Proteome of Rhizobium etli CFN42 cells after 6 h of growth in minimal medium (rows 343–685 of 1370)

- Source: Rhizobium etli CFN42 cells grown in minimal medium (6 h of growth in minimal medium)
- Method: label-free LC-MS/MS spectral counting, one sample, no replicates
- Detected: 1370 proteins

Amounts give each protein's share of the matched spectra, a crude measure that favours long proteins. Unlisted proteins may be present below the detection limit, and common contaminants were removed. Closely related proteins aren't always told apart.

gene,accession,protein,share (%)
GGE46_005999,A0A7W6VFP8,Chromosome partitioning protein,0.072
agaL-1,A0AAN1EM88,Alpha-galactosidase 1,0.072
hom,A0AAN1EJR1,Homoserine dehydrogenase,0.072
NXC12_CH00232,A0AAN1BBS4,Aminoglycoside phosphotransferase protein,0.072
ilvH,A0AAN1BGN2,Acetolactate synthase small subunit,0.072
pyrC-2,A0AAN1BEY4,Dihydroorotase 2,0.072
hisD,A0A7W6V7R7,Histidinol dehydrogenase,0.072
NXC12_PB00121,A0AAN1BJQ2,Universal stress protein A,0.072
NXC12_CH00373,A0AAN1BCN7,Transporter-associated domain-containing protein,0.072
GGE46_003551,A0A7W6ZIN1,Leucyl aminopeptidase,0.072
NXC12_CH02397,A0AAN1BFN3,ABC transporter substrate-binding protein,0.072
prs,A0AAN1EL29,Ribose-phosphate pyrophosphokinase,0.072
GGE46_005060,A0A7W6VDX0,Peptide/nickel transport system substrate-binding protein,0.072
NXC12_CH03443,A0AAN1EL01,Phosphatidic acid phosphatase protein,0.072
mgtE,A0AAN1EJ42,Magnesium transporter MgtE,0.072
ade-1,A0AAN1BHQ8,Adenine deaminase,0.072
betA,A0A7W6V9E3,Oxygen-dependent choline dehydrogenase,0.072
NXC12_PC00358,A0AAN1BL44,Cupin 2 domain-containing protein,0.072
cinR,Q84HT2,Transcriptional activator CinR,0.072
adhI-1,A0AAN1BGZ6,S-(hydroxymethyl)glutathione dehydrogenase,0.072
serC,A0AAN1BIE1,phosphoserine transaminase,0.072
galM,A0AAN1ELP3,Aldose 1-epimerase,0.072
NXC12_CH01905,A0AAN1EJT4,Sporulation related domain-containing protein,0.072
ndvA,A0AAN1BIW6,"Beta-1,2-glucan ABC transporter ATP-binding/permease protein NdvA",0.072
rplQ,A0A7W6VFF8,Large ribosomal subunit protein bL17,0.072
NXC12_CH02055,A0AAN1BGN3,Uncharacterized protein,0.072
NXC12_CH01504,A0AAN1BE85,Peptidylprolyl isomerase PpiC-type domain-containing protein,0.072
NXC12_CH01572,A0AAN1BEK7,Carbamoyl phosphate synthetase large subunit protein,0.072
lpxA,A0AAN1BFC3,Acyl-[acyl-carrier-protein]--UDP-N-acetylglucosamine O-acyltransferase,0.072
NXC12_PB00119,A0AAN1EM94,CBS/BON domain-containing protein,0.072
gltB,Q9ZFB9,Glutamate synthase large subunit,0.072
NXC12_CH01648,A0AAN1BEY2,Aldo/keto reductase protein,0.072
NXC12_CH04093,A0AAN1ELS9,"RNA 2',3'-cyclic phosphodiesterase",0.072
murC,A0A7W7EC76,UDP-N-acetylmuramate--L-alanine ligase,0.072
sucB,A0AAN1BJ55,Dihydrolipoyllysine-residue succinyltransferase component of 2-oxoglutarate dehydrogenase complex,0.072
NXC12_CH01320,A0AAN1BDX9,Transcriptional regulator/aminotransferase domain-containing protein,0.072
GGE46_002307,A0A7W6Y6R1,ATP-binding cassette subfamily F protein 3,0.072
folE,A0A7W6ZDH3,GTP cyclohydrolase 1,0.072
NXC12_CH04037,A0AAN1BKE9,Dihydrolipoyl dehydrogenase,0.072
GGE46_001976,A0A7W6V835,Outer membrane lipoprotein omp19,0.072
mrcA,A0AAN1EJF9,Penicillin-binding protein 1A,0.072
ahcY,A0A7W6V8M8,Adenosylhomocysteinase,0.072
trpB,Q5VAN5,Tryptophan synthase beta chain,0.072
kdgK,A0AAN1EKT9,2-dehydro-3-deoxygluconokinase,0.064
metF,A0AAN1BH49,Methylenetetrahydrofolate reductase,0.064
repA-5_2,A0AAN1ENP8,Plasmid partitioning protein RepA 5-2,0.064
tal,A0A7W6VA49,Transaldolase,0.064
rocD,A0AAN1BIN9,ornithine aminotransferase,0.064
NXC12_CH03714,A0AAN1EL87,Uncharacterized protein,0.064
prfC,A0AAN1EID6,Peptide chain release factor 3,0.064
NXC12_CH01282,A0AAN1EJ15,GCN5-related N-acetyltransferase protein,0.064
rluC,A0AAN1EK72,Pseudouridine synthase,0.064
pheS,A0A7W6YAB5,Phenylalanine--tRNA ligase alpha subunit,0.064
lolD,A0AAN1BE90,Lipoprotein-releasing system ATP-binding protein LolD,0.064
dht,A0AAN1EL02,D-hydantoinase/dihydropyrimidinase,0.064
NXC12_PA00152,A0AAN1ELX8,Oxidoreductase protein,0.064
nuoC,A0A7W7EGK2,NADH-quinone oxidoreductase subunit C,0.064
NXC12_CH03136,A0AAN1BH50,Xaa-Pro aminopeptidase protein,0.064
ropA-2,A0AAN1BG05,Porin,0.064
NXC12_CH02888,A0AAN1BGP2,D-lactate dehydrogenase (cytochrome),0.064
NXC12_CH04095,A0AAN1BIT4,ABC transporter ATP-binding protein,0.064
gloA,A0AAN1BGH7,lactoylglutathione lyase,0.064
mutL,A0AAN1BDA8,DNA mismatch repair protein MutL,0.064
Q71RS7,Q71RS7,Putative methyltransferase,0.064
panC,A0AAN1EN26,Pantothenate synthetase,0.064
greA,A0AAN1BH07,Transcription elongation factor GreA,0.064
GGE46_005889,A0A7W6ZNV1,Alkylresorcinol/alkylpyrone synthase,0.064
NXC12_CH03283,A0AAN1BH96,Fumarylacetoacetate hydrolase protein,0.064
glmS,A0A7W6V639,Glutamine--fructose-6-phosphate aminotransferase [isomerizing],0.064
purC-2,A0AAN1BHQ3,Phosphoribosylaminoimidazole-succinocarboxamide synthase,0.064
aroC,A0AAN1BDN2,Chorismate synthase,0.064
NXC12_PE00402,A0AAN1BNW9,Aromatic-amino-acid aminotransferase protein,0.064
NXC12_PC00034,A0AAN1BK06,Multidrug ABC transporter permease/ATP-binding protein,0.064
ghrA-1,A0AAN1BCD4,Bifunctional glyoxylate/hydroxypyruvate reductase A 1,0.064
glgC,A0A7W6ZHM2,Glucose-1-phosphate adenylyltransferase,0.064
petB,A0AAN1EKR1,Cytochrome b,0.064
NXC12_CH01589,A0AAN1EJC1,histidine kinase,0.064
mutS,A0AAN1BCF6,DNA mismatch repair protein MutS,0.064
fabH,A0AAN1BEU3,Beta-ketoacyl-[acyl-carrier-protein] synthase III,0.064
accD,Q5VAN7,Acetyl-coenzyme A carboxylase carboxyl transferase subunit beta,0.064
metZ,Q9ZES4,O-succinylhomoserine sulfhydrylase,0.064
repB-5_2,A0AAN1ENF9,Plasmid partitioning protein RepB 5-2,0.064
otsA,Q66Q98,Trehalose-6-phosphate synthase,0.064
GGE46_004288,A0A7W6Y963,Two-component system phosphate regulon response regulator OmpR,0.064
purH,A0AAN1BJG5,Bifunctional purine biosynthesis protein PurH,0.064
GGE46_006152,A0A7W6VFW8,LysR family nod box-dependent transcriptional activator,0.064
ilvE,A0AAN1BI27,Branched-chain-amino-acid aminotransferase,0.064
aspA,A0AAN1EMW1,Aspartate ammonia-lyase,0.064
rho,A0A7W6ZFG1,Transcription termination factor Rho,0.064
hemC,A0AAN1ELY3,Porphobilinogen deaminase,0.064
nuoD-1,A0AAN1BEJ2,NADH-quinone oxidoreductase subunit D,0.064
NXC12_CH00921,A0AAN1BEP5,Ring-hydroxylating dioxygenase protein,0.064
NXC12_CH00184,A0AAN1BBV1,Oligopeptide ABC transporter substrate-binding protein,0.064
NXC12_CH01898,A0AAN1BEN2,Long-chain fatty acid transporter protein,0.064
NXC12_CH02374,A0AAN1EK56,histidine kinase,0.064
NXC12_CH00604,A0AAN1BCY3,Aminotransferase,0.064
phoP,A0AAN1EJ63,Virulence response regulator PhoP,0.064
mdh,A0A7W6V839,Malate dehydrogenase,0.064
NXC12_PA00105,A0AAN1EM12,Universal stress UspA-like protein,0.064
hisC-1,A0AAN1BIK9,Histidinol-phosphate aminotransferase,0.064
NXC12_CH03474,A0AAN1ELD7,RND family efflux transporter protein,0.064
GGE46_005789,A0A7W7EHA1,Lipopolysaccharide export system ATP-binding protein,0.064
tyrC,A0AAN1BKA4,prephenate dehydrogenase,0.064
NXC12_CH02802,A0AAN1BH27,Phenazine biosynthesis PhzC/PhzF-like protein,0.064
NXC12_CH02720,A0AAN1BGA7,GGDEF/EAL domain-containing protein,0.064
nifS-1,A0AAN1EJZ6,Cysteine desulfurase,0.064
NXC12_CH02279,A0AAN1BFK9,ATP12 family chaperone protein,0.056
matB,A0AAN1BDR1,3-methylmercaptopropionyl-CoA ligase,0.056
NXC12_CH00455,A0AAN1EIH4,Proline racemase protein,0.056
aatA-1,A0AAN1BIK8,Aminotransferase,0.056
GGE46_002346,A0A7W7EFN2,Citramalate synthase,0.056
NXC12_CH02840,A0AAN1EKH0,AraC family transcriptional regulator protein,0.056
rlmN,A0AAN1BJ84,Dual-specificity RNA methyltransferase RlmN,0.056
sufC,A0AAN1EK79,SUF system Fe-S assembly ATPase protein SufC,0.056
engD,A0AAN1BH06,Ribosome-binding ATPase YchF,0.056
NXC12_CH00879,A0AAN1BCU3,Iron-sulfur cluster carrier protein,0.056
ftsA,A0AAN1BH30,Cell division protein FtsA,0.056
folC,Q5VAN8,tetrahydrofolate synthase,0.056
GGE46_002960,A0A7W6VA15,G3E family GTPase,0.056
kup-1,A0AAN1BDI0,Probable potassium transport system protein Kup,0.056
gltX,A0AAN1BI84,Glutamate--tRNA ligase,0.056
cpaF-1,A0AAN1BBR8,Flp pilus assembly ATP-binding protein CpaF 1,0.056
NXC12_CH03272,A0AAN1BHN3,ATP-dependent RNA helicase protein,0.056
NXC12_CH00008,A0AAN1BC20,Inner membrane transporter Tim44-related protein,0.056
NXC12_CH01574,A0AAN1EJB6,Glycosyltransferase family 2 protein,0.056
dapF,A0AAN1BKJ2,Diaminopimelate epimerase,0.056
NXC12_CH02360,A0AAN1EK90,Helicase domain-containing protein,0.056
NXC12_CH00853,A0AAN1BD98,Lipoprotein,0.056
gmk,A0A7W7EEL6,Guanylate kinase,0.056
GGE46_001777,A0A7W6ZFA7,Molecular chaperone Hsp33,0.056
hppA,A0A7W6VD55,K(+)-insensitive pyrophosphate-energized proton pump,0.056
glpD,A0AAN1BJ68,Glycerol-3-phosphate dehydrogenase,0.056
pstB,A0AAN1EIE2,Phosphate ABC transporter ATP-binding protein PstB,0.056
ispH,A0A7W6ZF98,4-hydroxy-3-methylbut-2-enyl diphosphate reductase,0.056
GGE46_001599,A0A7W6ZEQ5,Glutamine synthetase,0.056
NXC12_CH03907,A0AAN1ELL2,Nitrilase/cyanide hydratase protein,0.056
ilvD,A0A7W6YBR8,Dihydroxy-acid dehydratase,0.056
actP,A0AAN1BJY3,Copper-transporting ATPase protein ActP,0.056
NXC12_CH03252,A0AAN1BH81,Lysophospholipase/methyltransferase domain-containing protein,0.056
NXC12_CH02098,A0AAN1EK18,mannonate dehydratase,0.056
NXC12_CH00494,A0AAN1BC42,Sugar ABC transporter ATP-binding protein,0.056
GGE46_002900,A0A7W7EEN8,N-formylglutamate deformylase,0.056
recA,P24543,Protein RecA,0.056
NXC12_CH04217,A0AAN1BJ02,FAD dependent oxidoreductase protein,0.056
NXC12_CH01190,A0AAN1EJ71,SAM-dependent methyltransferase protein,0.056
flaC-2,A0AAN1BCJ2,Flagellin,0.056
relA,Q462J3,GTP pyrophosphokinase rsh,0.056
ffh,A0A7W6VA17,Signal recognition particle protein,0.056
hisZ,A0AAN1EJ05,ATP phosphoribosyltransferase regulatory subunit,0.056
pgl,A0A7W6Y6F8,6-phosphogluconolactonase,0.056
argB,A0A7W6YAB3,Acetylglutamate kinase,0.056
gpsA,A0AAN1BIV8,Glycerol-3-phosphate dehydrogenase,0.056
xynB,A0AAN1EKG9,Beta-xylosidase,0.056
NXC12_CH02403,A0AAN1EK34,Phosphoglycerate mutase family protein,0.056
NXC12_CH03730,A0AAN1ELL5,Circularly permuted ATPgrasp domain-containing protein,0.056
repA,Q8KY16,RepA,0.056
aroQ-2,A0AAN1BFI0,3-dehydroquinate dehydratase,0.056
NXC12_PC00043,A0AAN1BK35,UDP-glucose/GDP-mannose dehydrogenase family protein,0.056
thiO-1,A0AAN1EM81,Thiamine biosynthesis glycine oxidase protein ThiO 1,0.056
cheR-1,A0AAN1BCH6,Chemotaxis protein methyltransferase,0.056
ydiU,A0AAN1EJD4,Protein nucleotidyltransferase YdiU,0.056
psd,A0AAN1BDU2,Phosphatidylserine decarboxylase proenzyme,0.056
hflX,A0A7W6V6A8,GTPase HflX,0.056
NXC12_CH00855,A0AAN1EIP2,Pseudouridine synthase,0.056
pdxJ,A0AAN1EKT2,Pyridoxine 5'-phosphate synthase,0.056
NXC12_CH00309,A0AAN1BBV3,Glutathione S-transferase protein,0.056
GGE46_005330,A0A7W6VED8,Chromosome partitioning protein,0.056
NXC12_PB00151,A0AAN1BJS5,X-Pro dipeptidyl-peptidase protein,0.056
rpsJ,A0A327Y6I0,Small ribosomal subunit protein uS10,0.056
GGE46_005740,A0A7W6VF61,Aryl-alcohol dehydrogenase-like predicted oxidoreductase,0.056
tldD,A0AAN1BDP3,Protein TldD,0.056
NXC12_CH02056,A0AAN1BGH4,Ubiquinone biosynthesis hydroxylase protein,0.056
NXC12_CH02606,A0AAN1EKJ9,histidine kinase,0.056
NXC12_CH04149,A0AAN1BJB7,Membrane dipeptidase protein,0.056
ribF,A0AAN1BDG2,Riboflavin biosynthesis protein,0.056
NXC12_CH02810,A0AAN1EKG2,Aldo/keto reductase protein,0.056
rarA,A0AAN1EJI2,Replication-associated recombination protein A,0.056
pyrG,A0AAN1BFC1,CTP synthase,0.056
GGE46_004135,A0A7W6VE99,Putative circularly permuted ATP-grasp superfamily protein,0.056
radA,A0AAN1BE54,DNA repair protein RadA,0.056
NXC12_CH03135,A0AAN1BHF2,Purine nucleoside phosphorylase,0.056
NXC12_CH02604,A0AAN1BG70,Mechanosensitive ion channel MscS protein,0.056
dxr,A0AAN1BIN8,1-deoxy-D-xylulose 5-phosphate reductoisomerase,0.056
NXC12_CH00030,A0AAN1EIB4,histidine kinase,0.056
NXC12_CH03709,A0AAN1BIL2,Lysophospholipase protein,0.056
nadE-2,A0AAN1EK40,Glutamine-dependent NAD(+) synthetase,0.056
NXC12_CH02754,A0AAN1BGZ9,Luciferase-like monooxygenase protein,0.056
cynT,A0AAN1BDK7,Carbonic anhydrase,0.056
flgI,A0A7W6V926,Flagellar P-ring protein,0.056
fadJ,A0AAN1EIF8,Fatty acid oxidation complex subunit alpha FadJ,0.056
GGE46_003224,A0A7W6VAJ4,Multiple sugar transport system substrate-binding protein,0.056
NXC12_CH01977,A0AAN1BGB8,Cold shock protein,0.056
cysD,A0A7W6Y7G6,Sulfate adenylyltransferase subunit 2,0.056
NXC12_CH02218,A0AAN1BFG4,Parvulin-like PPIase,0.056
atpF1,A0AAN1EIX5,ATP synthase subunit b,0.056
NXC12_CH01468,A0AAN1EJ81,Peptidoglycan-binding lysin domain-containing protein,0.056
NXC12_PC00420,A0AAN1BL55,Aldo/keto reductase protein,0.056
NXC12_PB00055,A0AAN1EM50,Dimethylmenaquinone methyltransferase protein,0.056
NXC12_CH03793,A0AAN1ELC4,EmrA family multidrug resistance transporter protein,0.056
cpaD,A0AAN1BBW6,Pilus biogenesis protein CpaD,0.056
traI,Q84HS0,Acyl-homoserine-lactone synthase,0.056
nadE-1,A0AAN1BE72,NH(3)-dependent NAD(+) synthetase,0.056
NXC12_PB00221,A0AAN1BJZ9,LacI family transcriptional regulator protein,0.056
nadA,A0AAN1BKU9,Quinolinate synthase,0.056
NXC12_CH03681,A0AAN1BID2,N-formylglutamate amidohydrolase protein,0.056
NXC12_PE00414,A0AAN1ENF4,RND family efflux transporter protein,0.056
uvrB,A0A7W7EDH4,UvrABC system protein B,0.056
NXC12_CH00180,A0AAN1EI18,Lipid A transporter permease/ATP-binding protein,0.056
NXC12_CH03261,A0AAN1EL11,2-oxo-4-hydroxy-4-carboxy-5-ureidoimidazoline decarboxylase,0.056
NXC12_CH00135,A0AAN1BD80,NAD(+) diphosphatase,0.056
preA,A0AAN1BHK1,dihydrouracil dehydrogenase (NAD(+)),0.048
GGE46_003703,A0A7W6VD26,Heme chaperone HemW,0.048
NXC12_CH01573,A0AAN1BEB1,Glycosyltransferase family 2 protein,0.048
NXC12_PE00813,A0AAN1BNN1,Crp family transcriptional regulator protein,0.048
gcdH,A0AAN1BKG1,glutaryl-CoA dehydrogenase (ETF),0.048
NXC12_CH01211,A0AAN1BEY0,Methyl-accepting chemotaxis protein,0.048
NXC12_PE00781,A0AAN1BNA6,Crp family transcriptional regulator protein,0.048
NXC12_CH04267,A0AAN1BJ33,Carbonic anhydrase,0.048
rmiA,Q5G7J4,RmiA,0.048
NXC12_CH03598,A0AAN1BHU3,4-hydroxybenzoyl-CoA thioesterase protein,0.048
glgX-2,A0AAN1EMD5,Glycogen debranching enzyme GlgX 2,0.048
GGE46_001429,A0A7W6ZFP1,Tetratricopeptide (TPR) repeat protein,0.048
dusA,A0A7W6Y5C5,tRNA-dihydrouridine(20/20a) synthase,0.048
NXC12_CH02262,A0AAN1BFT5,MerR family transcriptional regulator protein,0.048
ompR-1,A0AAN1EKF3,Regulatory protein VirG,0.048
NXC12_CH03423,A0AAN1BHK0,RND family efflux transporter protein,0.048
hemF,A0AAN1BH18,Oxygen-dependent coproporphyrinogen-III oxidase,0.048
parC,A0AAN1BE66,DNA topoisomerase 4 subunit A,0.048
GGE46_003443,A0A7W7EFI2,Enoyl-[acyl-carrier-protein] reductase,0.048
NXC12_CH01352,A0AAN1BFF1,HSP70 family molecular chaperone protein,0.048
purD,A0AAN1BEN4,Phosphoribosylamine--glycine ligase,0.048
GGE46_001404,A0A7W6ZF49,FAD/FMN-containing dehydrogenase,0.048
NXC12_PA00149,A0AAN1EMA1,Inner membrane transporter Tim44-related protein,0.048
metC,A0AAN1EJP3,Cystathionine beta-lyase,0.048
groEL-3,A0AAN1BMQ1,Chaperonin GroEL,0.048
NXC12_PE00358,A0AAN1BMJ8,Oligopeptide ABC transporter substrate-binding protein,0.048
NXC12_CH03137,A0AAN1EKQ6,Lipoprotein,0.048
GGE46_005781,A0A7W6ZMU3,Methyl-accepting chemotaxis protein,0.048
livF-1,A0AAN1BHN4,High-affinity branched-chain amino acid ABC transporter ATP-binding protein LivF 1,0.048
dxs,A0A7W6ZF61,1-deoxy-D-xylulose-5-phosphate synthase,0.048
msrA-1,A0AAN1ELW3,Peptide methionine sulfoxide reductase MsrA,0.048
obg,A0AAN1ELW0,GTPase Obg,0.048
nudK,A0AAN1BE01,GDP-mannose pyrophosphatase,0.048
NXC12_CH03844,A0AAN1BID9,Phytanoyl-CoA dioxygenase protein,0.048
GGE46_000720,A0A7W6ZDM2,Putative secreted protein,0.048
groES-1,A0A7W6V764,Co-chaperonin GroES,0.048
NXC12_CH01915,A0AAN1BFF0,Peptidase M23 family protein,0.048
NXC12_CH03177,A0AAN1BH35,RNA polymerase sigma factor protein,0.048
oppD,D2SSM1,Peptide ABC transporter ATP-binding protein,0.048
NXC12_PC00107,A0AAN1EME4,SAM-dependent methyltransferase protein,0.048
NXC12_CH03686,A0AAN1ELE2,Oligoendopeptidase PepF/M3 family protein,0.048
rpiA,A0AAN1BFW9,Ribose-5-phosphate isomerase A,0.048
cysK,A0AAN1BBW0,cysteine synthase,0.048
lepA,A0AAN1BBY2,Elongation factor 4,0.048
GGE46_002980,A0A7W6ZH84,Beta-glucosidase,0.048
trmFO,A0AAN1EJX9,Methylenetetrahydrofolate--tRNA-(uracil-5-)-methyltransferase TrmFO,0.048
cysH,A0A7W7EE56,Adenosine 5'-phosphosulfate reductase,0.048
NXC12_CH03169,A0AAN1EKX7,Aerotolerance regulator domain-containing protein,0.048
NXC12_CH03074,A0AAN1EKN8,Zinc metallopeptidase protein,0.048
NXC12_CH01908,A0AAN1EJM1,Chromosome segregation/condensation ScpB-like protein,0.048
NXC12_CH03825,A0AAN1BJW4,DeoR family transcriptional regulator protein,0.048
NXC12_CH03120,A0AAN1BH41,Lectin-like protein BA14k,0.048
hisS,A0AAN1EIP3,Histidine--tRNA ligase,0.048
GGE46_006157,A0A7W6ZPF2,DUF6875 domain-containing protein,0.048
livG-1,A0AAN1BJ93,High-affinity branched-chain amino acid ABC transporter ATP-binding protein LivG 1,0.048
NXC12_CH03846,A0AAN1BIR7,Gluconolactonase protein,0.048
tmk,A0AAN1EJZ2,Thymidylate kinase,0.048
hutU-2,A0AAN1BKK4,Urocanate hydratase,0.048
dnaE1,A0AAN1BEX6,DNA polymerase III subunit alpha,0.048
NXC12_CH03333,A0AAN1BHY3,Glycosyltransferase family 1 protein,0.048
NXC12_CH04204,A0AAN1BKP9,Lysyl-tRNA synthetase-related protein,0.048
NXC12_CH01964,A0AAN1BFD4,aspartate transaminase,0.048
NXC12_CH00622,A0AAN1BCT3,dTTP/UTP pyrophosphatase,0.048
NXC12_CH00255,A0AAN1EI57,Ferritin-like protein,0.048
phoB,A0A7W6ZEH6,Phosphate regulon transcriptional regulatory protein PhoB,0.048
GGE46_003611,A0A7W6VB71,Putative dehydrogenase,0.048
NXC12_CH00059,A0AAN1EI15,Ornithine cyclodeaminase protein,0.048
phnM-2,A0AAN1BE00,Phosphonate metabolism protein PhnM 2,0.048
GGE46_001502,A0A7W6V773,HTH-type transcriptional regulator TtuA,0.048
ilvA,A0A7W6V6R8,L-threonine dehydratase,0.048
NXC12_PE00394,A0AAN1BMM6,histidine kinase,0.048
phoU,A0AAN1EIQ7,Phosphate-specific transport system accessory protein PhoU,0.048
sufD,A0AAN1EJZ8,SUF system Fe-S cluster assembly protein SufD,0.048
amn,A0A7W6Y998,AMP nucleosidase,0.048
pepA,A0AAN1BDX8,Probable cytosol aminopeptidase,0.048
NXC12_CH00247,A0AAN1BBW1,Aminopyrimidine aminohydrolase,0.048
argC,Q9AKR8,N-acetyl-gamma-glutamyl-phosphate reductase,0.048
edd,A0A7W6ZF35,Phosphogluconate dehydratase,0.048
NXC12_CH03075,A0AAN1EL09,Zn-dependent alcohol dehydrogenase GroES-like protein,0.048
NXC12_PE00467,A0AAN1BN33,HTH-type transcriptional regulator TtuA,0.048
NXC12_CH01628,A0AAN1BEB8,O-acetylhomoserine aminocarboxypropyltransferase protein,0.048
murE,A0AAN1BGP5,"UDP-N-acetylmuramoyl-L-alanyl-D-glutamate--2,6-diaminopimelate ligase",0.048
NXC12_CH02605,A0AAN1EK88,DUF924 domain-containing protein,0.048
trxB,A0AAN1BHI8,Thioredoxin reductase,0.048
GGE46_000086,A0A7W6ZCL8,Glutamine synthetase,0.048
pyrF,A0AAN1EI67,Orotidine 5'-phosphate decarboxylase,0.048
NXC12_CH02703,A0AAN1BHW4,NAD-dependent nucleoside-diphosphate-sugar epimerase protein,0.048
NXC12_CH03363,A0AAN1BI02,Ring-cleaving dioxygenase protein,0.048
cheA-1,A0AAN1BDX7,Chemotaxis protein CheA,0.048
GGE46_003218,A0A7W6VAI0,Glutathione-independent formaldehyde dehydrogenase,0.048
NXC12_CH03599,A0AAN1BHV3,UDP-sulfoquinovose synthase protein,0.048
NXC12_PC00024,A0AAN1BJZ2,histidine kinase,0.048
NXC12_CH00237,A0AAN1EI48,Lipopolysaccharide biosynthesis protein,0.048
NXC12_CH02622,A0AAN1EKK4,NmrA-like family protein,0.048
NXC12_CH00660,A0AAN1BCT7,Glyoxalase/bleomycin resistance protein/dioxygenase family protein,0.048
NXC12_PE00025,A0AAN1BM61,Band 7 domain-containing protein,0.048
GGE46_006052,A0A7W7EHI6,Ribonucleoside-diphosphate reductase,0.048
NXC12_CH02323,A0AAN1BFZ8,GGDEF/EAL domain-containing protein,0.048
NXC12_CH00601,A0AAN1BCH7,TetR family transcriptional regulator protein,0.048
NXC12_CH02584,A0AAN1BG21,Outer membrane efflux protein,0.048
raiI-1,A0AAN1BGX5,Acyl-homoserine-lactone synthase,0.048
NXC12_CH02917,A0AAN1EKV6,Methyl-accepting chemotaxis protein,0.048
mccA,A0AAN1EM05,Methylcrotonoyl-CoA carboxylase subunit alpha,0.048
NXC12_CH00453,A0AAN1BCA0,Hydrolase-like protein,0.048
phbA-1,A0AAN1BJ97,Beta-ketothiolase,0.048
GGE46_002175,A0A7W7EDV5,Metallopeptidase family protein,0.048
NXC12_CH02390,A0AAN1EK65,Isochorismatase-like protein,0.048
uppS,A0AAN1BGE1,Isoprenyl transferase,0.048
NXC12_CH00457,A0AAN1EIN0,NTF2 domain-containing protein,0.048
dadA,A0AAN1BN13,D-amino acid dehydrogenase,0.048
pyrC-1,A0AAN1EIN4,Dihydroorotase,0.048
NXC12_CH03197,A0AAN1BH88,DUF2333 family protein,0.048
GGE46_005702,A0A7W6ZMI8,Ribose transport system substrate-binding protein,0.048
NXC12_CH04064,A0AAN1ELL1,HemY domain-containing protein,0.048
GGE46_000536,A0A7W6V7H6,Probable sugar-binding periplasmic protein,0.048
kbl,A0A7W6V4J4,2-amino-3-ketobutyrate coenzyme A ligase,0.048
GGE46_001049,A0A7W6Y800,Lysophospholipase L1-like esterase,0.048
gatA,A0A7W6V6K9,Glutamyl-tRNA(Gln) amidotransferase subunit A,0.048
NXC12_CH00361,A0AAN1EI80,dITP/XTP pyrophosphatase,0.048
ligA,A0AAN1BI96,DNA ligase,0.048
pyrE,A0A7W6YCB7,Orotate phosphoribosyltransferase,0.048
uvrA,A0A7W6V625,UvrABC system protein A,0.048
tesB,A0AAN1BJB0,Acyl-CoA thioesterase 2,0.048
ubiE,A0AAN1BC44,Ubiquinone/menaquinone biosynthesis C-methyltransferase UbiE,0.04
A0A7W6ZCL5,A0A7W6ZCL5,Phosphoserine phosphatase,0.04
NXC12_CH01084,A0AAN1EIY0,3-oxoacyl-(Acyl-carrier-protein) reductase protein,0.04
rpsL,A0A7W6ZL79,Small ribosomal subunit protein uS12,0.04
fur,A0A7W6VFD2,Ferric uptake regulation protein,0.04
GGE46_002201,A0A7W6V8J8,Cytoplasmic protein,0.04
gnd,A0AAN1EK66,"6-phosphogluconate dehydrogenase, decarboxylating",0.04
NXC12_CH01674,A0AAN1EJE9,RNA-metabolising metallo-beta-lactamase hydrolase protein,0.04
dapB-1,A0AAN1EIG0,4-hydroxy-tetrahydrodipicolinate reductase,0.04
NXC12_CH02959,A0AAN1BGQ6,Lytic murein transglycosylase-related protein,0.04